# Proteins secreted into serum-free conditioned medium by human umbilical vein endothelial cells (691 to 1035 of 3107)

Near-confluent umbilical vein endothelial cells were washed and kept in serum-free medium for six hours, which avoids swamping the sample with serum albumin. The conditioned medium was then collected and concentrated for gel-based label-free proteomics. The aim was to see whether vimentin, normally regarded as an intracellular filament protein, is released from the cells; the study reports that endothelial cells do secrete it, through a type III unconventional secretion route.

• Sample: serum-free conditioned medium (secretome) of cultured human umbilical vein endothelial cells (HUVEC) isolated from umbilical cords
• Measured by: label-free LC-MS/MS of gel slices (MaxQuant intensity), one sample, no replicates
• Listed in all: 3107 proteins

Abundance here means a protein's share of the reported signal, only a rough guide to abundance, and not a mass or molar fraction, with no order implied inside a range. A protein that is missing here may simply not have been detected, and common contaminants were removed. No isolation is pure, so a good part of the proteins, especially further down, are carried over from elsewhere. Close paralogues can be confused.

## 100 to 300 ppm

| gene name | protein | usual location |
| --- | --- | --- |
| ACAT1 | Acetyl-CoA acetyltransferase, mitochondrial | mitochondrion |
| ADAM10 | Disintegrin and metalloproteinase domain-containing protein 10 | cell membrane and Golgi |
| ADAMTS1 | A disintegrin and metalloproteinase with thrombospondin motifs 1 | secreted and extracellular space |
| AK1 | Adenylate kinase isoenzyme 1 | cytoplasm |
| AKR1C3 | Aldo-keto reductase family 1 member C3 | cytoplasm |
| ALDH1A3 | Retinaldehyde dehydrogenase 3 | cytoplasm |
| AP1B1 | AP-1 complex subunit beta-1 | Golgi and cytoplasmic vesicle |
| AP1G1 | AP-1 complex subunit gamma-1 | Golgi and cytoplasmic vesicle |
| AP2A2 | AP-2 complex subunit alpha-2 | cell membrane and membrane |
| ARF5 | ADP-ribosylation factor 5 | Golgi and cytoplasm |
| ASL | Argininosuccinate lyase |  |
| BPGM | Bisphosphoglycerate mutase |  |
| CCDC80 | Coiled-coil domain-containing protein 80 | secreted and extracellular space |
| CDC42 | Cell division control protein 42 homolog | cell membrane and cytoplasm |
| CHORDC1 | Cysteine and histidine-rich domain-containing protein 1 |  |
| CLTA | Clathrin light chain A | cytoplasmic vesicle membrane and membrane |
| CTSC | Dipeptidyl peptidase 1 | lysosome |
| DARS1 | Aspartate--tRNA ligase, cytoplasmic | cytoplasm and cytosol |
| ECHS1 | Enoyl-CoA hydratase, mitochondrial | mitochondrion |
| EFHD2 | EF-hand domain-containing protein D2 | membrane raft |
| EIF3G | Eukaryotic translation initiation factor 3 subunit G | cytoplasm and nucleus |
| EIF3J | Eukaryotic translation initiation factor 3 subunit J | cytoplasm |
| EIF4A3 | Eukaryotic initiation factor 4A-III | nucleus and cytoplasm |
| EIF5 | Eukaryotic translation initiation factor 5 | cytoplasm |
| ERO1A | ERO1-like protein alpha | endoplasmic reticulum and Golgi |
| FKBP10 | Peptidyl-prolyl cis-trans isomerase FKBP10 | endoplasmic reticulum |
| GAS6 | Growth arrest-specific protein 6 | secreted |
| GBA1 | Lysosomal acid glucosylceramidase | lysosome |
| GMPR2 | GMP reductase 2 |  |
| GRB2 | Growth factor receptor-bound protein 2 | nucleus and cytoplasm |
| GRPEL1 | GrpE protein homolog 1, mitochondrial | mitochondrion |
| HMGA1 | High mobility group protein HMG-I/HMG-Y | nucleus and chromosome |
| IDE | Insulin-degrading enzyme | cytoplasm and cytosol |
| IMPA1 | Inositol monophosphatase 1 | cytoplasm |
| IMPDH2 | Inosine-5'-monophosphate dehydrogenase 2 | cytoplasm and nucleus |
| ITGA5 | Integrin alpha-5 | cell membrane and cell junction |
| LAMP1 | Lysosome-associated membrane glycoprotein 1 | lysosome and endosome membrane |
| LMNB2 | Lamin-B2 | nucleus |
| LXN | Latexin | cytoplasm |
| MANF | Mesencephalic astrocyte-derived neurotrophic factor | secreted and endoplasmic reticulum |
| NAA15 | N-alpha-acetyltransferase 15, NatA auxiliary subunit | cytoplasm and nucleus |
| NAP1L4 | Nucleosome assembly protein 1-like 4 | nucleus and cytoplasm |
| PALLD | Palladin | cytoplasm and cytoskeleton |
| PDLIM7 | PDZ and LIM domain protein 7 | cytoplasm and cytoskeleton |
| PITPNB | Phosphatidylinositol transfer protein beta isoform | Golgi and endoplasmic reticulum |
| PITRM1 | Presequence protease, mitochondrial | mitochondrion |
| PREP | Prolyl endopeptidase | cytoplasm |
| PRKAR2A | cAMP-dependent protein kinase type II-alpha regulatory subunit | cytoplasm and cell membrane |
| PSMC3 | 26S proteasome regulatory subunit 6A | cytoplasm and nucleus |
| PSMD1 | 26S proteasome non-ATPase regulatory subunit 1 |  |
| PSMD12 | 26S proteasome non-ATPase regulatory subunit 12 |  |
| PSMD7 | 26S proteasome non-ATPase regulatory subunit 7 |  |
| PTGES3 | Prostaglandin E synthase 3 | cytoplasm |
| PTPN1 | Tyrosine-protein phosphatase non-receptor type 1 | endoplasmic reticulum |
| RAB1A | Ras-related protein Rab-1A | Golgi and endoplasmic reticulum |
| RAD23B | UV excision repair protein RAD23 homolog B | nucleus and cytoplasm |
| RANBP1 | Ran-specific GTPase-activating protein |  |
| RAP1GDS1 | Rap1 GTPase-GDP dissociation stimulator 1 | cytoplasm and cytosol |
| RBMX | RNA-binding motif protein, X chromosome | nucleus |
| SDC4 | Syndecan-4 | membrane and secreted |
| SEC24D | Protein transport protein Sec24D | cytoplasmic vesicle and copii-coated vesicle membrane |
| SERPINB2 | Plasminogen activator inhibitor 2 | cytoplasm and secreted |
| SERPINB8 | Serpin B8 | cytoplasm |
| SF3B3 | Splicing factor 3B subunit 3 | nucleus |
| SMS | Spermine synthase |  |
| SNRPA | U1 small nuclear ribonucleoprotein A | nucleus |
| SRM | Spermidine synthase |  |
| SRSF1 | Serine/arginine-rich splicing factor 1 | cytoplasm and nucleus |
| ST6GAL1 | Beta-galactoside alpha-2,6-sialyltransferase 1 | Golgi and secreted |
| STAB1 | Stabilin-1 | membrane |
| STX12 | Syntaxin-12 | endosome membrane and Golgi |
| TBCA | Tubulin-specific chaperone A | cytoplasm and cytoskeleton |
| TFG | Protein TFG | endoplasmic reticulum |
| THOP1 | Thimet oligopeptidase | cytoplasm |
| TSN | Translin | cytoplasm and nucleus |
| UBE2K | Ubiquitin-conjugating enzyme E2 K | cytoplasm |
| XPNPEP1 | Xaa-Pro aminopeptidase 1 | cytoplasm and cytosol |

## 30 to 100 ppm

| symbol | protein | usual location |
| --- | --- | --- |
| ACBD3 | Golgi resident protein GCP60 | Golgi and mitochondrion |
| ACP1 | Low molecular weight phosphotyrosine protein phosphatase | cytoplasm |
| ACTBL2 | Beta-actin-like protein 2 | cytoplasm and cytoskeleton |
| ADPRS | ADP-ribosylhydrolase ARH3 | nucleus and cytoplasm |
| AIFM1 | Apoptosis-inducing factor 1, mitochondrial | mitochondrion and cytoplasm |
| AK2 | Adenylate kinase 2, mitochondrial | mitochondrion |
| AK3 | GTP:AMP phosphotransferase AK3, mitochondrial | mitochondrion |
| ALAD | Delta-aminolevulinic acid dehydratase | cytoplasm and cytosol |
| ALDH2 | Aldehyde dehydrogenase, mitochondrial | mitochondrion |
| ANOS1 | Anosmin-1 | cell membrane and secreted |
| ANPEP | Aminopeptidase N | cell membrane |
| APEH | Acylamino-acid-releasing enzyme | cytoplasm |
| API5 | Apoptosis inhibitor 5 | nucleus and cytoplasm |
| APOD | Apolipoprotein D | secreted |
| APRT | Adenine phosphoribosyltransferase | cytoplasm |
| ARF1/ARF3 | ADP-ribosylation factor 1 | Golgi and synapse |
| ARHGAP1 | Rho GTPase-activating protein 1 | cytoplasm |
| ARHGAP17 | Rho GTPase-activating protein 17 | membrane and cytoplasm |
| ARMT1 | Damage-control phosphatase ARMT1 |  |
| ARPC5 | Actin-related protein 2/3 complex subunit 5 | cytoplasm and cytoskeleton |
| ATP5F1A | ATP synthase F(1) complex subunit alpha, mitochondrial | mitochondrion and cell membrane |
| AXL | Tyrosine-protein kinase receptor UFO | cell membrane |
| B4GALT5 | Beta-1,4-galactosyltransferase 5 | Golgi |
| B4GAT1 | Beta-1,4-glucuronyltransferase 1 | Golgi |
| BAG3 | BAG family molecular chaperone regulator 3 | nucleus and cytoplasm |
| BASP1 | Brain acid soluble protein 1 | cell membrane and cell projection |
| BMP1 | Bone morphogenetic protein 1 | Golgi and secreted |
| BMPER | BMP-binding endothelial regulator protein | secreted |
| BTD | Biotinidase | secreted and extracellular space |
| BUB3 | Mitotic checkpoint protein BUB3 | nucleus and chromosome |
| C1QA | Complement C1q subcomponent subunit A | secreted and cell surface |
| C1R | Complement C1r subcomponent | secreted and cell surface |
| C1S | Complement C1s subcomponent | secreted and cell surface |
| CANT1 | Soluble calcium-activated nucleotidase 1 | endoplasmic reticulum and Golgi |
| CAPRIN1 | Caprin-1 | cytoplasm and cytoplasmic ribonucleoprotein granule |
| CARM1 | Histone-arginine methyltransferase CARM1 | nucleus and cytoplasm |
| CAVIN2 | Caveolae-associated protein 2 | cytoplasm and cytosol |
| CBR3 | Carbonyl reductase [NADPH] 3 | cytoplasm |
| CBX3 | Chromobox protein homolog 3 | nucleus |
| CD14 | Monocyte differentiation antigen CD14 | cell membrane and secreted |
| CDV3 | Protein CDV3 homolog | cytoplasm |
| CFB | Complement factor B | secreted and cell surface |
| CFI | Complement factor I | secreted and extracellular space |
| CKAP4 | Cytoskeleton-associated protein 4 | endoplasmic reticulum and cell membrane |
| CLIP1 | CAP-Gly domain-containing linker protein 1 | cytoplasm and cytoskeleton |
| CLN5 | Bis(monoacylglycero)phosphate synthase CLN5 | lysosome and membrane |
| CLTB | Clathrin light chain B | cytoplasmic vesicle membrane and membrane |
| CNBP | CCHC-type zinc finger nucleic acid binding protein | nucleus and cytoplasm |
| CNN3 | Calponin-3 |  |
| COL1A1 | Collagen alpha-1(I) chain | secreted and extracellular space |
| COPS3 | COP9 signalosome complex subunit 3 | cytoplasm and nucleus |
| COPZ1 | Coatomer subunit zeta-1 | cytoplasm and Golgi |
| CPXM2 | Inactive carboxypeptidase-like protein X2 | secreted |
| CRK | Adapter molecule crk | cytoplasm and cell membrane |
| CRYZ | Quinone oxidoreductase | cytoplasm |
| CSDE1 | Cold shock domain-containing protein E1 | cytoplasm and stress granule |
| CTPS1 | CTP synthase 1 | cytoplasm and cytosol |
| CUL1 | Cullin-1 |  |
| CUL2 | Cullin-2 | nucleus |
| CUL4B | Cullin-4B | cytoplasm and nucleus |
| CYRIB | CYFIP-related Rac1 interactor B | membrane and mitochondrion |
| DAZAP1 | DAZ-associated protein 1 | cytoplasm and nucleus |
| DBNL | Drebrin-like protein | cytoplasm and cytoskeleton |
| DCTN3 | Dynactin subunit 3 | cytoplasm and cytoskeleton |
| DHX15 | ATP-dependent RNA helicase DHX15 | nucleus and nucleolus |
| DNAJC11 | DnaJ homolog subfamily C member 11 | mitochondrion |
| DNAJC3 | DnaJ homolog subfamily C member 3 | endoplasmic reticulum |
| DNAJC8 | DnaJ homolog subfamily C member 8 | nucleus |
| DNASE2 | Deoxyribonuclease-2-alpha | lysosome |
| DPP9 | Dipeptidyl peptidase 9 | cytoplasm and cytosol |
| DUSP3 | Dual specificity protein phosphatase 3 | nucleus and cytoplasm |
| ECM1 | Extracellular matrix protein 1 | secreted and extracellular space |
| ECPAS | Proteasome adapter and scaffold protein ECM29 | endoplasmic reticulum and endosome |
| EDF1 | Endothelial differentiation-related factor 1 | cytoplasm and nucleus |
| EDN1 | Endothelin-1 | secreted |
| EFTUD2 | 116 kDa U5 small nuclear ribonucleoprotein component | nucleus |
| EIF2S2 | Eukaryotic translation initiation factor 2 subunit 2 | cytoplasm and cytosol |
| EIF3K | Eukaryotic translation initiation factor 3 subunit K | nucleus and cytoplasm |
| EIF4B | Eukaryotic translation initiation factor 4B |  |
| EIF4E | Eukaryotic translation initiation factor 4E | cytoplasm and p-body |
| EIF4H | Eukaryotic translation initiation factor 4H | cytoplasm and perinuclear region |
| ENAH | Protein enabled homolog | cytoplasm and cytoskeleton |
| EPHB4 | Ephrin type-B receptor 4 | cell membrane |
| EXTL2 | Exostosin-like 2 | endoplasmic reticulum and secreted |
| FAH | Fumarylacetoacetase |  |
| FARSB | Phenylalanine--tRNA ligase beta subunit | cytoplasm |
| FBLN5 | Fibulin-5 | secreted and extracellular space |
| FKBP1A | Peptidyl-prolyl cis-trans isomerase FKBP1A | cytoplasm and cytosol |
| FKBP3 | Peptidyl-prolyl cis-trans isomerase FKBP3 | nucleus |
| FUS | RNA-binding protein FUS | nucleus |
| G3BP2 | Ras GTPase-activating protein-binding protein 2 | cytoplasm and stress granule |
| GFUS | GDP-L-fucose synthase |  |
| GGCT | Gamma-glutamylcyclotransferase |  |
| GIPC1 | PDZ domain-containing protein GIPC1 | cytoplasm and membrane |
| GM2A | Ganglioside GM2 activator | lysosome |
| GMFB | Glia maturation factor beta |  |
| GMPPB | Mannose-1-phosphate guanylyltransferase catalytic subunit beta | cytoplasm |
| GNB2 | Guanine nucleotide-binding protein G(I)/G(S)/G(T) subunit beta-2 | cytoplasm and perinuclear region |
| GNPDA1 | Glucosamine-6-phosphate deaminase 1 | cytoplasm |
| GPS1 | COP9 signalosome complex subunit 1 | cytoplasm and nucleus |
| GYG1 | Glycogenin-1 | cytoplasm and nucleus |
| HAGH | Hydroxyacylglutathione hydrolase, mitochondrial | mitochondrion and cytoplasm |
| HDLBP | Vigilin | cytoplasm and nucleus |
| HIBCH | 3-hydroxyisobutyryl-CoA hydrolase, mitochondrial | mitochondrion |
| HINT1 | Adenosine 5'-monophosphoramidase HINT1 | cytoplasm and nucleus |
| HMGB2 | High mobility group protein B2 | nucleus and chromosome |
| HMGB3 | High mobility group protein B3 | nucleus and chromosome |
| HNRNPDL | Heterogeneous nuclear ribonucleoprotein D-like | nucleus and cytoplasm |
| HNRNPUL1 | Heterogeneous nuclear ribonucleoprotein U-like protein 1 | nucleus |
| HPRT1 | Hypoxanthine-guanine phosphoribosyltransferase | cytoplasm |
| HYI | Putative hydroxypyruvate isomerase |  |
| IARS2 | Isoleucine--tRNA ligase, mitochondrial | mitochondrion |
| ICAM1 | Intercellular adhesion molecule 1 | membrane |
| IDH2 | Isocitrate dehydrogenase [NADP], mitochondrial | mitochondrion |
| IDI1 | Isopentenyl-diphosphate Delta-isomerase 1 | peroxisome |
| IFI16 | Gamma-interferon-inducible protein 16 | nucleus and cytoplasm |
| IGLL5/IGLC1 | Immunoglobulin lambda-like polypeptide 5 | secreted |
| ISOC1 | Isochorismatase domain-containing protein 1 |  |
| JUP | Junction plakoglobin | cell junction and adherens junction |
| JUP |  |  |
| KHDRBS1 | KH domain-containing, RNA-binding, signal transduction-associated protein 1 | nucleus and cytoplasm |
| KHSRP | Far upstream element-binding protein 2 | nucleus and cytoplasm |
| KLC1 | Kinesin light chain 1 | cell projection and growth cone |
| LAMB2 | Laminin subunit beta-2 | secreted and extracellular space |
| LARS1 | Leucine--tRNA ligase, cytoplasmic | cytoplasm |
| LGALS3 | Galectin-3 | cytoplasm and nucleus |
| LIMA1 | LIM domain and actin-binding protein 1 | cytoplasm and cell junction |
| LIMS1 | LIM and senescent cell antigen-like-containing domain protein 1 | cell junction and focal adhesion |
| LRRC59 | Leucine-rich repeat-containing protein 59 | microsome membrane and endoplasmic reticulum |
| LTBP4 | Latent-transforming growth factor beta-binding protein 4 | secreted and extracellular space |
| LYPLA1 | Acyl-protein thioesterase 1 | cytoplasm and cell membrane |
| LYPLA2 | Acyl-protein thioesterase 2 | cytoplasm |
| MAGOHB | Protein mago nashi homolog 2 | nucleus |
| MAN2B1 | Lysosomal alpha-mannosidase | lysosome |
| MAP1LC3B/MAP1LC3B2 | Microtubule-associated protein 1 light chain 3 beta | cytoplasmic vesicle and autophagosome membrane |
| MAPK14 | Mitogen-activated protein kinase 14 | cytoplasm and nucleus |
| MAT2B | Methionine adenosyltransferase 2 subunit beta |  |
| MESD | LRP chaperone MESD | endoplasmic reticulum |
| MET | Hepatocyte growth factor receptor | membrane and secreted |
| MFAP2 | Microfibrillar-associated protein 2 | secreted and extracellular space |
| MGAT1 | Alpha-1,3-mannosyl-glycoprotein 2-beta-N-acetylglucosaminyltransferase | Golgi and cytoplasm |
| MGAT2 | Alpha-1,6-mannosyl-glycoprotein 2-beta-N-acetylglucosaminyltransferase | Golgi |
| MMRN2 | Multimerin-2 | secreted and extracellular space |
| MRI1 | Methylthioribose-1-phosphate isomerase | nucleus and cytoplasm |
| MTHFD1 | C-1-tetrahydrofolate synthase, cytoplasmic | cytoplasm |
| MYG1 | MYG1 exonuclease | nucleus and nucleoplasm |
| NAA50 | N-alpha-acetyltransferase 50 | cytoplasm and nucleus |
| NEGR1 | Neuronal growth regulator 1 | cell membrane |
| NEU1 | Sialidase-1 | lysosome and cell membrane |
| NID2 | Nidogen-2 | secreted and extracellular space |
| NLN | Neurolysin, mitochondrial | mitochondrion and cytoplasm |
| NONO | Non-POU domain-containing octamer-binding protein | nucleus and nucleolus |
| NPLOC4 | Nuclear protein localization protein 4 homolog | cytoplasm and cytosol |
| NQO1 | NAD(P)H dehydrogenase [quinone] 1 | cytoplasm and cytosol |
| NRDC | Nardilysin | mitochondrion and cell projection |
| NRP1 | Neuropilin-1 | secreted and mitochondrion |
| NUDCD1 | NudC domain-containing protein 1 | cytoplasm and nucleus |
| PAIP1 | Polyadenylate-binding protein-interacting protein 1 | cytoplasm |
| PAK2 | Serine/threonine-protein kinase PAK 2 | cytoplasm and nucleus |
| PAPSS2 | Bifunctional 3'-phosphoadenosine 5'-phosphosulfate synthase 2 |  |
| PDAP1 | 28 kDa heat- and acid-stable phosphoprotein |  |
| PDCD4 | Programmed cell death protein 4 | nucleus and cytoplasm |
| PDIA5 | Protein disulfide-isomerase A5 | endoplasmic reticulum |
| PDXK | Pyridoxal kinase | cytoplasm and cytosol |
| PECAM1 | Platelet endothelial cell adhesion molecule | cell membrane and membrane raft |
| PFAS | Phosphoribosylformylglycinamidine synthase | cytoplasm |
| PFDN2 | Prefoldin subunit 2 | nucleus and cytoplasm |
| PGM1 | Phosphoglucomutase-1 | cytoplasm |
| PGP | Glycerol-3-phosphate phosphatase |  |
| PIN1 | Peptidyl-prolyl cis-trans isomerase NIMA-interacting 1 | nucleus and cytoplasm |
| PIR | Pirin | nucleus and cytoplasm |
| PLA2G15 | Lysosomal phospholipase A and acyltransferase | lysosome and secreted |
| PLAA | Phospholipase A-2-activating protein | nucleus and cytoplasm |
| PLBD2 | Putative phospholipase B-like 2 | lysosome |
| PLIN3 | Perilipin-3 | lipid droplet and endosome membrane |
| PMM2 | Phosphomannomutase 2 | cytoplasm |
| PPA2 | Inorganic pyrophosphatase 2, mitochondrial | mitochondrion |
| PPIL1 | Peptidyl-prolyl cis-trans isomerase-like 1 | nucleus |
| PPP1R7 | Protein phosphatase 1 regulatory subunit 7 | nucleus |
| PPT1 | Palmitoyl-protein thioesterase 1 | lysosome and secreted |
| PRPS1 | Ribose-phosphate pyrophosphokinase 1 |  |
| PSMC5 | 26S proteasome regulatory subunit 8 | cytoplasm and nucleus |
| PSMC6 | 26S proteasome regulatory subunit 10B | cytoplasm and nucleus |
| PSMD10 | 26S proteasome non-ATPase regulatory subunit 10 | cytoplasm and nucleus |
| PSMD4 | 26S proteasome non-ATPase regulatory subunit 4 |  |
| PSMD5 | 26S proteasome non-ATPase regulatory subunit 5 |  |
| PSMD8 | 26S proteasome non-ATPase regulatory subunit 8 |  |
| PSME3 | Proteasome activator complex subunit 3 | nucleus and cytoplasm |
| PTGR1 | Prostaglandin reductase 1 | cytoplasm |
| PTMA | Prothymosin alpha | nucleus |
| PTPA | Serine/threonine-protein phosphatase 2A activator | cytoplasm and nucleus |
| PTPN11 | Tyrosine-protein phosphatase non-receptor type 11 | cytoplasm and nucleus |
| PUF60 | Poly(U)-binding-splicing factor PUF60 | nucleus |
| QDPR | Dihydropteridine reductase |  |
| QPCT | Glutaminyl-peptide cyclotransferase | secreted |
| RAB10 | Ras-related protein Rab-10 | cytoplasmic vesicle membrane and Golgi |
| RAB14 | Ras-related protein Rab-14 | recycling endosome and early endosome membrane |
| RAB2A | Ras-related protein Rab-2A | endoplasmic reticulum and melanosome |
| RAB5C | Ras-related protein Rab-5C | cell membrane and early endosome membrane |
| RABGGTA | Geranylgeranyl transferase type-2 subunit alpha |  |
| RALA | Ras-related protein Ral-A | cell membrane and cleavage furrow |
| RAP1B/RAP1BL | Ras-related protein Rap-1b | cell membrane and cytoplasm |
| RBBP7 | Histone-binding protein RBBP7 | nucleus |
| RBM8A | RNA-binding protein 8A | nucleus and cytoplasm |
| RCN3 | Reticulocalbin-3 | endoplasmic reticulum |
| RHOA | Transforming protein RhoA | cell membrane and cytoplasm |
| RNASE4 | Ribonuclease 4 | secreted |
| ROBO4 | Roundabout homolog 4 |  |
| RPL11 | Large ribosomal subunit protein uL5 | nucleus and nucleolus |
| RPL30 | Large ribosomal subunit protein eL30 | cytoplasm |
| RPL5 | Large ribosomal subunit protein uL18 | cytoplasm and nucleus |
| RPS16 | Small ribosomal subunit protein uS9 | cytoplasm and nucleus |
| RPS3A | Small ribosomal subunit protein eS1 | cytoplasm and nucleus |
| S100A6 | Protein S100-A6 | nucleus and cytoplasm |
| SAE1 | SUMO-activating enzyme subunit 1 | nucleus |
| SARS1 | Serine--tRNA ligase, cytoplasmic | cytoplasm and nucleus |
| SEC14L2 | SEC14-like protein 2 | cytoplasm and nucleus |
| SEC24C | Protein transport protein Sec24C | cytoplasmic vesicle and copii-coated vesicle membrane |
| SELENBP1 | Methanethiol oxidase | nucleus and cytoplasm |
| SEMA3F | Semaphorin-3F | secreted |
| SEPHS1 | Selenide, water dikinase 1 | cell membrane and nucleus |
| SEPTIN8 | Septin-8 | cytoplasm and cytoskeleton |
| SEPTIN9 | Septin-9 | cytoplasm and cytoskeleton |
| SERPINA3 | Alpha-1-antichymotrypsin | secreted |
| SERPINB1 | Leukocyte elastase inhibitor | secreted and cytoplasm |
| SF3A1 | Splicing factor 3A subunit 1 | nucleus |
| SF3A3 | Splicing factor 3A subunit 3 | nucleus |
| SGTA | Small glutamine-rich tetratricopeptide repeat-containing protein alpha | cytoplasm and nucleus |
| SH3GL1 | Endophilin-A2 | cytoplasm and early endosome membrane |
| SHMT2 | Serine hydroxymethyltransferase, mitochondrial | mitochondrion and cytoplasm |
| SIRPA/SIRPB1 | Tyrosine-protein phosphatase non-receptor type substrate 1 | membrane |
| SKP1 | S-phase kinase-associated protein 1 |  |
| SNRNP200 | U5 small nuclear ribonucleoprotein 200 kDa helicase | nucleus |
| SNRPD2 | Small nuclear ribonucleoprotein Sm D2 | cytoplasm and cytosol |
| SNX12 | Sorting nexin-12 | membrane |
| SNX6 | Sorting nexin-6 | early endosome and early endosome membrane |
| SRSF7 | Serine/arginine-rich splicing factor 7 | nucleus and cytoplasm |
| SSBP1 | Single-stranded DNA-binding protein, mitochondrial | mitochondrion |
| STAT3 | Signal transducer and activator of transcription 3 | cytoplasm and nucleus |
| TBCB | Tubulin-folding cofactor B | cytoplasm and cytoskeleton |
| TES | Testin | cytoplasm and cell junction |
| TIAL1 | Nucleolysin TIAR | nucleus and cytoplasm |
| TIPRL | TIP41-like protein | cytoplasm |
| TMOD3 | Tropomodulin-3 | cytoplasm and cytoskeleton |
| TPD52L2 | Tumor protein D54 |  |
| TPR | Nucleoprotein TPR | nucleus and nuclear pore complex |
| TRAP1 | Heat shock protein 75 kDa, mitochondrial | mitochondrion |
| TRIM25 | E3 ubiquitin/ISG15 ligase TRIM25 | cytoplasm and stress granule |
| TUBB6 | Tubulin beta-6 chain | cytoplasm and cytoskeleton |
| TUFM | Elongation factor Tu, mitochondrial | mitochondrion |
| TWF1 | Twinfilin-1 | cytoplasm and cytoskeleton |
| U2AF2 | Splicing factor U2AF 65 kDa subunit | nucleus |
| UBA2 | SUMO-activating enzyme subunit 2 | cytoplasm and nucleus |
| UBE2D3/UBE2D2 | Ubiquitin-conjugating enzyme E2 D3 | cell membrane and endosome membrane |
| UBE2I | SUMO-conjugating enzyme UBC9 | nucleus and cytoplasm |
| UBE2J1 | Ubiquitin-conjugating enzyme E2 J1 | endoplasmic reticulum |
| UBE2M | NEDD8-conjugating enzyme Ubc12 |  |
| UBE2Z | Ubiquitin-conjugating enzyme E2 Z | cytoplasm and nucleus |
| UCHL3 | Ubiquitin carboxyl-terminal hydrolase isozyme L3 | cytoplasm |
| UFD1 | Ubiquitin recognition factor in ER-associated degradation protein 1 | nucleus and cytoplasm |
| UGGT1 | UDP-glucose:glycoprotein glucosyltransferase 1 | endoplasmic reticulum |
| ULBP2 | UL16-binding protein 2 | cell membrane and endoplasmic reticulum |
| VAPA | Vesicle-associated membrane protein-associated protein A | endoplasmic reticulum and cell membrane |
| VBP1 | Prefoldin subunit 3 | cytoplasm and nucleus |
| VCAN | Versican core protein | secreted and extracellular space |
| VDAC1 | Non-selective voltage-gated ion channel VDAC1 | mitochondrion and cell membrane |
| WDFY1 | WD repeat and FYVE domain-containing protein 1 | early endosome |
| YKT6 | Synaptobrevin homolog YKT6 | cytoplasm and cytosol |